# SCO2120, putative two-component system regulator, Streptomyces coelicolor

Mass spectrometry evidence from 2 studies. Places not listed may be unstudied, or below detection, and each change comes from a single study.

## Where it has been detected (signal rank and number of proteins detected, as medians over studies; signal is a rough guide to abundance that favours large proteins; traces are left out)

• cultured cells	no. 1300 of 2000 (1 study)

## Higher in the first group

• 41 h vs 29 h after inoculation (after vs before phosphate depletion), in mycelium of Streptomyces coelicolor M145 from batch fermentations: 2-fold (n=3)

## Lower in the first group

• M1152 vs M145 at 33 h after inoculation, in mycelium of Streptomyces coelicolor M1152 from batch fermentations vs mycelium of Streptomyces coelicolor M145 from batch fermentations: 2.4-fold (n=3)